## Bos taurus CSRP2 (Cysteine and glycine-rich protein 2)

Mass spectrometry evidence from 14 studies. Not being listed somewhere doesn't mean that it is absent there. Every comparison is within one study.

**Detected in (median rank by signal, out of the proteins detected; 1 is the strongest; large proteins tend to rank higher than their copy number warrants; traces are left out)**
* granulosa cells: no. 400 of 4100 (1 study)
* blastocyst: no. 370 of 2200 (2 studies, 310 to 420)
* endometrial epithelial cells: no. 460 of 1700 (1 study)
* cumulus cells: no. 700 of 2100 (1 study)
* anterior pituitary: no. 1100 of 3800 (1 study)
* corpus luteum: no. 840 of 1700 (1 study)
* testis: no. 1600 of 4400 (1 study)
* arcuate nucleus: no. 1600 of 4300 (1 study)
* kidney: no. 2000 of 5200 (1 study)
* submandibular gland: no. 1900 of 3100 (1 study)
* myoblasts: no. 2800 of 4800 (1 study)

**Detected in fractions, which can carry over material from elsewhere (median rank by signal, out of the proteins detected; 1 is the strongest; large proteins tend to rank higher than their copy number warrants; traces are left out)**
* ovarian medulla, decellularized extracellular matrix: no. 280 of 2200 (1 study)

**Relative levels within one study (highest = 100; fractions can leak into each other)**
* ovarian medulla decellularized extracellular matrix 100, ovarian cortex decellularized extracellular matrix 33, endometrium decellularized extracellular matrix 17, oviduct decellularized extracellular matrix 14

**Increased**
* blastocyst vs 8-12 cell stage, in pools of 4 in vivo-developed embryos from Holstein donor cows: quantified only in blastocyst (n=4)
* conventional differentiation medium vs undifferentiated myoblasts in myoblast medium, in primary bovine myoblast lines derived from skeletal muscle and expanded in culture: 1.6× (n=2)

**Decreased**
* high plane of nutrition vs moderate plane of nutrition, in anterior pituitary gland of 21-week-old Angus heifer calves: 1.6× (n=12)
* pregnancy month >7 vs month 1-2, in corpus luteum of German Fleckvieh dairy cows: 1.9× (n=8)

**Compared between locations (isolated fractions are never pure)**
* ovarian cortex vs ovarian medulla, in Bos taurus decellularized extracellular matrix: 3× lower (n=10)